**Tumor susceptibility 101 (TSG101), Macaca mulatta [F7GPU5]**

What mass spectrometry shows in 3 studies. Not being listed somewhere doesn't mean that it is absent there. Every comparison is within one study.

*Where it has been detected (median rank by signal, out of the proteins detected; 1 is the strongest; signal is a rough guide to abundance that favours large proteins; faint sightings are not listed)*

- seminal plasma [no. 820 of 1600 (1 study)]
- stomach [no. 2300 of 6600 (1 study)]
- frontal pole [no. 2200 of 6000 (1 study)]
- superior temporal gyrus [no. 2300 of 6000 (1 study)]
- thymus [no. 2500 of 6800 (1 study)]
- aortic arch [no. 2100 of 4800 (1 study)]
- pancreas [no. 2200 of 5300 (1 study)]
- cecum [no. 2500 of 6500 (1 study)]
- carotid artery [no. 2100 of 4500 (1 study)]
- fallopian tube [no. 2500 of 6400 (1 study)]
- supramarginal gyrus [no. 2500 of 6200 (1 study)]
- ileocecum [no. 2400 of 5300 (1 study)]
- hippocampus [no. 2500 of 5800 (1 study)]
- duodenum [no. 2600 of 5900 (1 study)]
- femoral artery [no. 2000 of 3500 (1 study)]
- hypothalamus [no. 2700 of 6100 (1 study)]
- heart [no. 2100 of 3300 (1 study)]
- femoral vein [no. 2100 of 3300 (1 study)]
- adrenal gland [no. 3200 of 7100 (1 study)]
- uterus [no. 2700 of 4800 (1 study)]
- liver [no. 2900 of 4900 (1 study)]
- skin of back [no. 3000 of 5300 (1 study)]
- pituitary gland [no. 3600 of 7200 (1 study)]
- kidney [no. 3500 of 5900 (1 study)]
- lung [no. 3500 of 6200 (1 study)]
- thyroid gland [no. 3300 of 5000 (1 study)]
- spleen [no. 4500 of 6400 (1 study)]

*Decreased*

- albumin-depleted amniotic fluid from pregnant rhesus macaques | gestation day 110 vs day 85 | 1.9× (n=7)
- albumin-depleted amniotic fluid from pregnant rhesus macaques | gestation day 135 vs day 85 | 1.7× (n=7)